## Arabidopsis thaliana At2g44020 (Mitochondrial transcription termination factor family protein)

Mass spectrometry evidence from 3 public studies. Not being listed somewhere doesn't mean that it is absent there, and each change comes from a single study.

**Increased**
- ciaf1-1 mutant vs wild type Col-0 — leaves of mature rosette of Arabidopsis thaliana — 1.6x (n=2)

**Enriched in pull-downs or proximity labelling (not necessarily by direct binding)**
- mtIF3-HA pull-down vs wild-type control pull-down — anti-HA pull-downs from mitochondria purified from Arabidopsis thaliana — quantified only in mtIF3-HA (n=2)

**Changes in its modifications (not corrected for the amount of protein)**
- T488 and/or S495 phosphorylation (AT2G44020): phosphate vs phosphite — Arabidopsis thaliana suspension cell cultures — 3.5x lower (n=3)